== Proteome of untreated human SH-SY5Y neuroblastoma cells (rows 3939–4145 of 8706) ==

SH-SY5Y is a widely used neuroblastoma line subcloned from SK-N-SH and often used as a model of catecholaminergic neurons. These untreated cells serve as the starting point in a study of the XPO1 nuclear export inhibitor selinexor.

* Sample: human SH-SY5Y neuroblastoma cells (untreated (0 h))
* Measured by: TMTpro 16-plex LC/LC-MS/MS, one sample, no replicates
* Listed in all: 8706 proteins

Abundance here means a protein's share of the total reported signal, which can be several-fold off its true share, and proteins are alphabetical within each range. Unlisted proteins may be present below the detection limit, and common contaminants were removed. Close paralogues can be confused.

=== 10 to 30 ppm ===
* AAK1
* AAMP
* ABCB10
* ABCB6
* ACOT13
* ADAM10
* ADPRS
* ALG1
* ALK
* ALS2
* ANKRD26
* ANO6
* ARHGAP5
* ARID4A
* ARL2
* ATE1
* ATP2B4
* ATP6AP2
* AXIN1
* B3KUU8 (cDNA FLJ40670 fis, clone THYMU2020959, highly similar to Dynamin-2)
* B4DIU6 (cDNA FLJ59542, highly similar to Sad1/unc-84-like protein 2)
* B4E2A6 (cDNA FLJ55508, highly similar to Sad1/unc-84-like protein 2)
* BAIAP2L1
* BOLA3
* BRD8
* BRD9
* BRF1
* BRWD3
* BUD23
* C18orf21
* C1orf21
* CAPN5
* CCS
* CD2AP
* CDH2
* CEND1
* CFAP99
* CHD2
* CISD1
* CKAP2
* CKS2
* CLIP1
* CNOT2
* COG3
* COPS8
* CRKL
* CTSC
* CXXC1
* CYB561
* DHX37
* DNAJC12
* DOP1B
* DYNLL1
* DYRK1A
* DYRK1B
* E9PMD0 (Uncharacterized protein)
* EFNB3
* ELL
* ELP2
* EPPK1
* ERF
* EVI5L
* EXOC7
* EXOSC4
* EXOSC5
* FAM162A
* FASTKD2
* FASTKD5
* FUCA1
* GADD45GIP1
* GEMIN6
* GMNN
* GPAA1_145137633_183aa
* GRAMD4
* GSTT2B
* GTF2H3
* HACD2
* HAUS5
* HDAC3
* HIRIP3
* HKDC1
* HMGCL
* HOXD9
* IDH3B
* IFT172
* IFT25
* IFT70A
* IREB2
* ISOC2
* JRK
* KAT2A
* KCNQ5
* KCTD15
* KIFAP3
* KIFBP
* KMT2D
* LAMP1
* LRFN4
* LRRFIP2
* MAB21L2
* MAP6
* MCCC1
* MED4
* METTL17
* MICAL1
* MICAL3
* MIPEP
* MOB1A
* MORC3
* MORF4L2
* MPHOSPH10
* MPP2
* MRPL50
* MTMR3
* MYH1
* N4BP2
* NAV1
* NCK2
* NCOA7
* NDUFS5
* NRAS
* NSUN6
* NTHL1
* OAS3
* OSBPL3
* PCDHGC3
* PCGF6
* PDGFRA
* PDLIM1
* PDP1
* PDSS2
* PHF23
* PHF8
* PICK1
* PIKFYVE
* PITPNC1
* PKN2
* PKP4
* PLBD2
* PLEKHA6
* PMS1
* PNISR
* POLR2D
* POLR3E
* POU2F2
* PPP2R2D
* PPP3CC
* PRKAA2
* PRKACB
* PRKX
* PRMT3
* PRPF38A
* PRPF39
* PSMG2
* PWP1
* PYM1
* Q8IWI5 (Similar to intersectin 2)
* RAB3C
* RAF1
* RAPH1
* RCL1
* RETSAT
* RPS6KA2
* RRAS2
* RTKN
* SCAMP1
* SDC2
* SGTB
* SLC38A9
* SMAP2
* SMG8
* SMUG1
* SNX30
* SPAST
* SPIN1
* SRFBP1
* STK38
* STX1B
* TAF5
* TANGO6
* TDP1
* TEX2
* TGIF2LX
* THTPA
* TMED2
* TMEM108
* TP53BP2
* TPPP3
* TRIP11
* TRIR
* TTC28
* TUT1
* TUT7
* UBA5
* UBFD1
* UBXN6
* UNC119B
* UNK
* UPF2
* VGLL4
* VPS13A
* VTI1A
* WDR7
* WDTC1
* ZCCHC8
* ZKSCAN1
* ZNF280C